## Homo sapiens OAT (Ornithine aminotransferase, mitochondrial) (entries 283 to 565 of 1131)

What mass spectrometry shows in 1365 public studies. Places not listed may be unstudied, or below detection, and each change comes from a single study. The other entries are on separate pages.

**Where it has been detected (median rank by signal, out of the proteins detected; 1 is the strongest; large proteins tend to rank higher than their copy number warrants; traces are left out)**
  brain endothelial cells; #950 of 8500 (1 study)
  KGN cells; #660 of 4100 (3 studies, 590 to 1000)
  Expi293F cells; #600 of 3400 (1 study)
  HaCaT cells; #520 of 2500 (9 studies, middle half 450 to 800)
  H460 cells; #720 of 4800 (2 studies, 280 to 1200)
  KURAMOCHI cells; #740 of 5100 (1 study)
  SGBS preadipocytes; #530 of 2600 (1 study)
  SIG-M5 cells; #800 of 5800 (1 study)
  H1975 cells; #580 of 3000 (1 study)
  internal thoracic artery endothelial cells; #580 of 3000 (1 study)
  143B cells; #710 of 4500 (1 study)
  Huh-7 Lunet cells; #550 of 2700 (1 study)
  adipose-derived stem cells; #590 of 3100 (1 study)
  intracellular in epithelial cells (Pseudomonas aeruginosa with Homo sapiens); #690 of 4200 (1 study)
  NT2 cells; #840 of 6100 (2 studies, 730 to 940)
  KM12 cells; #800 of 5500 (2 studies, 600 to 990)
  SiHa cells (Homo sapiens with Human papillomavirus type 16); #670 of 3900 (1 study)
  proximal tubular epithelial cells; #860 of 6400 (1 study)
  cultured adipocytes; #840 of 6000 (1 study)
  prostate tumor orthograft (Homo sapiens with Mus musculus); #590 of 3000 (1 study)
  H9 embryonic stem cells; #730 of 4600 (1 study)
  U1 cells (Homo sapiens with Human immunodeficiency virus 1); #880 of 6400 (1 study)
  HepG2 cells; #850 of 6000 (20 studies, middle half 700 to 1100)
  breast tumor; #700 of 4100 (7 studies, 520 to 1700)
  pancreatic duct-like organoids; #790 of 5200 (2 studies, 480 to 1100)
  SH-SY5Y cells; #950 of 7300 (14 studies, middle half 670 to 1100)
  giant cell tumor of bone cells; #930 of 7000 (1 study)
  HCT-15 cells; #850 of 5900 (2 studies, 420 to 1300)
  LOUCY cells; #670 of 3600 (1 study)
  T-ALL cells; #970 of 7500 (1 study)
  mesenchymal stem cells; #780 of 4800 (4 studies, 240 to 1600)
  craniopharyngioma; #670 of 3600 (1 study)
  SK-N-BE(2)-C cells; #770 of 4700 (1 study)
  Hs 766T cells; #550 of 2400 (2 studies, 540 to 570)
  SK-HEP-1 cells; #680 of 3600 (1 study)
  HLE-B3 cells; #770 of 4600 (1 study)
  kidney endothelial cells; #1000 of 8500 (1 study)
  intestine; #560 of 2400 (2 studies, 480 to 630)
  Caki-1 cells; #540 of 2200 (3 studies, 520 to 810)
  lung endothelial cells; #1100 of 8500 (1 study)
  GP2d cells; #900 of 6200 (1 study)
  HaCaT cells (Homo sapiens with Human alphaherpesvirus 1); #870 of 5800 (1 study)
  BE(2)-C cells; #850 of 5400 (2 studies, 710 to 980)
  HUVEC-CS cells; #880 of 5900 (1 study)
  HSB-2 cells; #660 of 3300 (1 study)
  brain microvascular endothelial cells; #800 of 4900 (5 studies, 680 to 1300)
  Calu-3 cells; #990 of 7400 (2 studies, 480 to 1500)
  TT cells; #1000 of 8100 (1 study)
  bone marrow stromal cells; #610 of 2800 (2 studies, 490 to 740)
  HFFF-TERT fibroblasts (Homo sapiens with Vaccinia virus); #960 of 6900 (2 studies, 520 to 1400)
  HPDE cells; #580 of 2500 (1 study)
  HGEK-16 gingival keratinocytes (Homo sapiens with Aggregatibacter aphrophilus); #670 of 3300 (1 study)
  amniotic fluid cells; #610 of 2700 (1 study)
  skeletal muscle myotubes; #690 of 3400 (2 studies, 580 to 800)
  Caki-2 cells; #670 of 3300 (1 study)
  SKOV3-IP1 cells; #940 of 6300 (1 study)
  GAMG cells; #980 of 7000 (2 studies, 750 to 1200)
  cortical organoids; #830 of 4900 (4 studies, 480 to 930)
  H1299 cells; #1000 of 7300 (3 studies, 940 to 1100)
  ERα-CALUX cells; #820 of 4700 (1 study)
  HFFF-TERT fibroblasts; #990 of 6900 (2 studies, 480 to 1500)
  neuroblastoma cells; #570 of 2300 (2 studies, 85 to 1100)
  endometrial stromal cells; #430 of 1300 (1 study)
  Purkinje cells; #700 of 3400 (1 study)
  SNU-387 cells; #960 of 6300 (2 studies, 800 to 1100)
  HPNE cells; #860 of 4900 (1 study)
  Ramos cells; #820 of 4500 (5 studies, 130 to 1300)
  neural progenitor cells; #980 of 6500 (4 studies, 700 to 1200)
  differentiated neural progenitor cells; #940 of 5900 (1 study)
  OVCAR-8 cells; #950 of 6000 (3 studies, 870 to 1300)
  iPSC-derived midbrain dopaminergic neurons; #1000 of 6800 (2 studies, 590 to 1400)
  A549 cells; #970 of 6200 (29 studies, middle half 860 to 1200)
  kidney tubules; #870 of 5000 (1 study)
  OPM-2 cells; #1100 of 8100 (1 study)
  HUVEC; #960 of 6000 (7 studies, 490 to 1300)
  liver endothelial cells; #1100 of 8400 (1 study)
  osteosarcoma cells; #1000 of 7100 (1 study)
  C3A cells; #730 of 3400 (1 study)
  neurons; #950 of 5800 (1 study)
  MCF-7 cells; #830 of 4400 (32 studies, middle half 530 to 1100)
  transplanted colon organoids; #860 of 4700 (1 study)
  prostate cancer organoids; #1100 of 7100 (1 study)
  HGEK-16 gingival keratinocytes; #700 of 3100 (1 study)
  KMS-34 cells; #870 of 4700 (1 study)
  cardiac endothelial cells; #1200 of 8400 (1 study)
  pericytes (Homo sapiens with Human immunodeficiency virus 1 with Severe acute respiratory syndrome coronavirus 2); #1000 of 6500 (1 study)
  glioblastoma cells; #770 of 3600 (7 studies, 230 to 1500)
  BJ fibroblasts; #640 of 2500 (1 study)
  MO3.13 cells; #550 of 1800 (4 studies, 520 to 930)
  SaOS-2 cells; #940 of 5400 (2 studies, 880 to 1000)
  HFFF-TERT fibroblasts (Homo sapiens with Human betaherpesvirus 5); #1100 of 7000 (2 studies, 1000 to 1100)
  pancreatic stellate cells; #850 of 4200 (1 study)
  UM-UC-3 cells; #840 of 4100 (2 studies, 320 to 1400)
  SKM-1 cells; #1000 of 6000 (1 study)
  pericytes (Homo sapiens with Severe acute respiratory syndrome coronavirus 2); #1100 of 6500 (1 study)
  HGEK-16 gingival keratinocytes (Homo sapiens with Aggregatibacter aphrophilus with Aggregatibacter actinomycetemcomitans); #760 of 3300 (1 study)
  pancreatic ductal adenocarcinoma xenograft (Homo sapiens with Mus musculus); #700 of 2800 (1 study)
  trophectoderm stem cells; #730 of 3000 (1 study)
  lymphoma cell lines; #1300 of 9100 (1 study)
  cultured breast cell line; #1100 of 6900 (1 study)
  HT-29 cells; #1100 of 7100 (6 studies, 390 to 4400)
  kidney; #730 of 3000 (9 studies, middle half 670 to 850)
  A549 cells (Homo sapiens with Influenza B virus); #980 of 5300 (1 study)
  PL45 cells; #670 of 2500 (1 study)
  brainstem organoids; #740 of 3000 (1 study)
  induced neurons; #1000 of 5900 (5 studies, 390 to 1700)
  cardiac fibroblasts; #760 of 3200 (2 studies, 590 to 930)
  brainstem; #860 of 4000 (1 study)
  KCNR cells; #1300 of 8700 (1 study)
  alveolar type 2 epithelial cells; #690 of 2600 (1 study)
  iPSC-derived astrocytes; #1100 of 6800 (4 studies, 370 to 1900)
  umbilical vein endothelial cells; #870 of 4100 (6 studies, 250 to 1400)
  THP-1 cells (Homo sapiens with Semliki Forest virus); #960 of 4900 (1 study)
  air-liquid interface bronchial epithelial cultures (Homo sapiens with Rhinovirus C); #600 of 1900 (1 study)
  WM239A cells; #1200 of 7200 (1 study)
  cartilage chondrocytes; #760 of 3100 (1 study)
  MEL202 R625G-DEG cells; #1200 of 7900 (1 study)
  SK-OV-3 cells; #900 of 4400 (4 studies, 600 to 1400)
  adrenal gland; #1100 of 6300 (3 studies, 710 to 1900)
  telencephalic organoids; #1100 of 5900 (1 study)
  LS180 cells; #1400 of 11000 (1 study)
  UT-7 cells; #1100 of 5900 (1 study)
  foreskin fibroblasts; #750 of 3000 (3 studies, 600 to 2700)
  premotor cortex; #840 of 3700 (1 study)
  pancreatic cancer cell lines; #830 of 3500 (1 study)
  temporal artery; #910 of 4200 (1 study)
  MOLT-16 cells; #810 of 3400 (1 study)
  SW1990 cells; #1200 of 7000 (1 study)
  intrahepatic cholangiocarcinoma cell lines; #720 of 2700 (1 study)
  DKFZ-BT66 cells; #1100 of 5700 (1 study)
  QH cells; #840 of 3500 (1 study)
  microglia; #1200 of 7200 (1 study)
  H1792 cells; #760 of 2900 (1 study)
  differentiated neurons; #810 of 3200 (1 study)
  MOLT-4 cells; #1100 of 5600 (2 studies, 740 to 1400)
  IGROV1 cells; #1000 of 5200 (1 study)
  skull bone marrow; #940 of 4300 (1 study)
  astrocytes; #900 of 4000 (3 studies, 390 to 920)
  SiHa cells; #540 of 1400 (1 study)
  renal proximal tubular epithelial cells (Homo sapiens with BK polyomavirus); #1200 of 7500 (1 study)
  colon goblet cells; #1200 of 6800 (1 study)
  midbrain organoids; #950 of 4400 (2 studies, 880 to 1000)
  A549-hACE2 cells; #1200 of 6700 (1 study)
  SU-DIPGXIII cells; #740 of 2600 (1 study)
  HGEK-16 gingival keratinocytes (Homo sapiens with Aggregatibacter actinomycetemcomitans); #830 of 3300 (1 study)
  ECRF24 cells; #830 of 3300 (1 study)
  ARPE-19 cells; #1200 of 6600 (2 studies, 860 to 1500)
  iPSC-derived neurons; #1200 of 6800 (6 studies, 440 to 1400)
  A549 cells (Homo sapiens with Influenza A virus); #1200 of 7100 (4 studies, 780 to 1900)
  AC16 cells; #1200 of 6500 (2 studies, 1000 to 1300)
  double-positive cells; #1100 of 5800 (1 study)
  renal proximal tubular epithelial cells; #1300 of 7500 (1 study)
  MAST109 cells; #1400 of 8700 (1 study)
  JHOC-5 cells; #1200 of 6900 (2 studies, 800 to 1600)
  cerebral cortex; #1100 of 5500 (5 studies, 940 to 2000)
  myoblasts (Homo sapiens with Zika virus); #840 of 3300 (1 study)
  SNU-C5 cells (Homo sapiens with Escherichia coli); #1400 of 9100 (1 study)
  HFFF2 cells; #1200 of 6700 (1 study)
  U937 cells; #1100 of 5400 (6 studies, 660 to 1200)
  olfactory mucosa; #860 of 3300 (1 study)
  iPSC-derived myoblasts; #1100 of 5700 (1 study)
  bone marrow mesenchymal progenitor cells; #870 of 3500 (1 study)
  PC-3 and PC-3M cells; #770 of 2600 (1 study)
  colorectal cancer organoids; #1000 of 4600 (4 studies, 160 to 1900)
  kidney cortex; #1000 of 4600 (2 studies, 970 to 1100)
  dermal microvascular endothelial cells; #1200 of 6700 (2 studies, 710 to 1800)
  A673 cells; #1200 of 5900 (2 studies, 960 to 1400)
  neural stem cells; #1400 of 8400 (2 studies, 1200 to 1600)
  aortic endothelial cells; #1200 of 6100 (2 studies, 980 to 1400)
  NBL-S cells; #960 of 3900 (1 study)
  A1847 cells; #1000 of 4400 (1 study)
  myoblasts; #800 of 2700 (2 studies, 750 to 840)
  1BR3-hTERT cells; #1300 of 7400 (1 study)
  nasal epithelium ALI culture; #1000 of 4300 (1 study)
  epidermis; #790 of 2600 (1 study)
  myotubes; #780 of 2500 (3 studies, 540 to 1300)
  LS1034 cells; #1400 of 7900 (1 study)
  DKFZ-BT40 cells; #1200 of 5600 (1 study)
  SK-N-SH cells (Homo sapiens with Severe acute respiratory syndrome coronavirus 2); #1100 of 4600 (1 study)
  SeAx cells; #930 of 3500 (1 study)
  NALM-6 cells; #1400 of 8100 (1 study)
  iPS cells; #920 of 3400 (5 studies, 510 to 1100)
  iPSC-derived dopaminergic neurons; #1500 of 8800 (1 study)
  CD4+ T cells; #1400 of 7700 (2 studies, 1100 to 1700)
  nasal epithelium ALI culture (Homo sapiens with Severe acute respiratory syndrome coronavirus 2); #1000 of 4300 (1 study)
  lung microvascular endothelial cells; #1100 of 4600 (1 study)
  tumor-associated macrophages; #1100 of 4700 (2 studies)
  Calu-3 cells (Homo sapiens with Severe acute respiratory syndrome coronavirus 2); #1400 of 7400 (4 studies, 680 to 1800)
  subcutaneous adipose tissue; #1000 of 3900 (1 study)
  NB1 cells; #1500 of 8300 (2 studies, 1100 to 1800)
  BT-549 cells; #1200 of 5900 (4 studies, 650 to 1500)
  kidney tubular epithelial cells; #1500 of 9200 (1 study)
  iPSC-derived skeletal muscle cells; #550 of 1200 (1 study)
  SNU-C5 cells; #1400 of 8000 (1 study)
  MRC-5 cells; #1100 of 4700 (2 studies, 860 to 1300)
  MM.1S cells; #1200 of 5600 (8 studies, middle half 920 to 1500)
  MCF7 and T47D cells; #1400 of 7400 (1 study)
  UPMM2 cells; #880 of 3000 (1 study)
  A-498 cells; #1200 of 5300 (2 studies, 770 to 1600)
  lung tumor; #1100 of 4700 (5 studies, 900 to 2000)
  Hep3B2.1-7 cells; #1300 of 6600 (1 study)
  AsPC-1 cells; #1000 of 4000 (1 study)
  patient-derived tumoroids; #1300 of 6600 (1 study)
  tumor pericytes; #1200 of 5600 (1 study)
  3D intestinal model (Homo sapiens with Entamoeba histolytica); #580 of 1200 (1 study)
  meibomian gland carcinoma cells; #1000 of 3800 (1 study)
  HD-MB03 cells; #1100 of 4300 (2 studies, 630 to 1500)
  liver metastasis; #1400 of 7000 (1 study)
  A549 cells (Homo sapiens with Simian adenovirus Y25 with Severe acute respiratory syndrome coronavirus 2); #1300 of 6400 (1 study)
  HMEC-1 cells; #960 of 3300 (1 study)
  22Rv1 cells; #1200 of 5100 (9 studies, middle half 980 to 1600)
  RERF-LC-KJ cells; #950 of 3300 (1 study)
  A549-hACE2 cells (Homo sapiens with Severe acute respiratory syndrome coronavirus 2); #1400 of 6700 (1 study)
  skeletal muscle organoids; #500 of 920 (1 study)
  skull; #1100 of 4200 (2 studies, 560 to 1600)
  BeWo b30 cells; #1100 of 4000 (1 study)
  HEK293T cells (Homo sapiens with Human immunodeficiency virus 2); #480 of 810 (1 study)
  HCC38 cells; #530 of 960 (1 study)
  RMG-1 cells; #860 of 2500 (1 study)
  Mast97 cells; #1600 of 8700 (1 study)
  WI-38 cells; #860 of 2500 (1 study)
  HFE cells; #700 of 1700 (1 study)
  endometrium; #1100 of 4000 (1 study)
  dermal lymphatic endothelial cells; #1200 of 4600 (1 study)
  PEER cells; #1000 of 3400 (1 study)
  frontal cortex; #1100 of 3700 (5 studies, 830 to 1700)
  SW48 cells; #1000 of 3400 (1 study)
  granulosa cells; #1100 of 4000 (4 studies, 730 to 2000)
  cortical neurons; #810 of 2200 (1 study)
  Huh1 cells; #1300 of 5900 (2 studies, 1200 to 1500)
  iPSC-derived retinal pigment epithelium; #1500 of 7600 (1 study)
  A549-ACE2 cells; #1300 of 5700 (3 studies, 350 to 1600)
  hippocampus; #1100 of 4200 (3 studies, 1100 to 1500)
  AMO-1 cells; #1100 of 3900 (2 studies, 950 to 1300)
  iPSC-derived cortical neurons; #1300 of 5500 (2 studies, 470 to 2200)
  coronary artery smooth muscle cells; #1100 of 3600 (2 studies)
  iPSC-derived microglia; #1500 of 6500 (3 studies, 960 to 2000)
  brain; #1300 of 4700 (5 studies, 660 to 1500)
  glioblastoma tumor; #1000 of 3100 (1 study)
  NCI-H1568 cells; #1600 of 7200 (1 study)
  mesangial cells; #1500 of 6800 (1 study)
  H226 cells; #1000 of 3100 (1 study)
  intervertebral disc; #690 of 1400 (1 study)
  MKN45 cells; #920 of 2400 (1 study)
  dentate gyrus; #1300 of 4900 (1 study)
  skin-derived mast cells; #1200 of 4100 (1 study)
  monocyte-derived macrophages; #1300 of 5000 (8 studies, middle half 1000 to 1800)
  3D intestinal model; #620 of 1100 (1 study)
  PANC-1 and stellate cell co-culture; #890 of 2200 (1 study)
  low-grade serous ovarian carcinoma cell lines; #1400 of 5500 (1 study)
  iPSC-derived neural cells; #1700 of 8300 (1 study)
  HPB-ALL cells; #1100 of 3200 (1 study)
  iPSC-derived astrocytes (Homo sapiens with JC polyomavirus); #1700 of 7600 (1 study)
  NLF cells; #1100 of 3600 (1 study)
  carotid artery; #890 of 2200 (1 study)
  nasal mucosa; #1200 of 4000 (1 study)
  SUP-T1 cells; #1000 of 2700 (2 studies, 770 to 1200)
  HCCLM3 cells; #1500 of 5800 (1 study)
  JeKo-1 cells; #1400 of 5500 (1 study)
  A2780 cells; #1700 of 7300 (3 studies, 650 to 1800)
  adrenal medulla; #960 of 2400 (1 study)
  retina; #1200 of 4100 (2 studies, 1200 to 1300)
  OCI-AML5 cells; #1500 of 5900 (1 study)
  prefrontal cortex; #1400 of 5000 (2 studies, 740 to 2000)
  podocytes; #1000 of 2700 (2 studies, 790 to 1200)
  LS174T cells; #1300 of 4700 (2 studies, 760 to 1900)
  Kasumi-1 cells; #1300 of 4500 (3 studies, 650 to 1700)
  medulla oblongata; #1100 of 2900 (1 study)
  endothelial colony forming cells; #1800 of 8300 (1 study)
  HPAC cells; #970 of 2400 (1 study)
  occipital artery; #1300 of 4200 (1 study)
  MCF7-TR cells; #700 of 1300 (1 study)
  diffuse intrinsic pontine glioma cells; #1000 of 2600 (1 study)
  OCI-AML2 cells; #1400 of 5200 (2 studies)
  substantia nigra; #1100 of 3200 (4 studies, 640 to 1400)
  ovarian carcinoma; #1300 of 4400 (1 study)
  Panc 10.05 cells; #1500 of 5500 (1 study)
  HFF cells infected with parasites (Toxoplasma gondii with Homo sapiens); #1300 of 4000 (1 study)
  HK-2 cells (Homo sapiens with Severe acute respiratory syndrome coronavirus 2); #1300 of 4300 (1 study)
  MFM223 and MDA-MB-231 cells; #1700 of 6900 (1 study)
  KG-1a cells; #1600 of 6000 (1 study)
  pancreatic tumor; #1800 of 7600 (3 studies, 1700 to 2600)
  aortic valve; #1300 of 3800 (1 study)